# MSMEG_0987 Transmembrane protein, Mycolicibacterium smegmatis

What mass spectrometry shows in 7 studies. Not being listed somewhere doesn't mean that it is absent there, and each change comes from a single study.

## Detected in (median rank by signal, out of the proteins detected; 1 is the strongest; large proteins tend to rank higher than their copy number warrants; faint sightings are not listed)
- cultured cells — #1200 of 2800 (7 studies, 140 to 1800)

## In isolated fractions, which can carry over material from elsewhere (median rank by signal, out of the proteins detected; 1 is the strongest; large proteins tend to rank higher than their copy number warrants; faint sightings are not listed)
- cultured cells, ribosomes — #400 of 3100 (1 study)

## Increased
- Mycolicibacterium smegmatis MC2 155 cultures grown in 7H9 medium; heat shock 45 °C for 3 h vs 37 °C, wild type: 3.3-fold (n=3)